Title: CDC53, Cullin in Candida albicans

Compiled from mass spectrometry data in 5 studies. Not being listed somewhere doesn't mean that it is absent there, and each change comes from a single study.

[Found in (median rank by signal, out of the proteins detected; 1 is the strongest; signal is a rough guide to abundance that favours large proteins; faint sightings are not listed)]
  cultured cells; #1100 of 3600 (3 studies, 1000 to 1500)
  bone marrow-derived macrophages (Mus musculus with Candida albicans); #3800 of 9300 (1 study)

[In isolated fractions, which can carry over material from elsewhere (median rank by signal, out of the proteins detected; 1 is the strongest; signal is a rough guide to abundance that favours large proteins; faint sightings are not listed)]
  cultured cells, mitochondria; #470 of 2000 (1 study)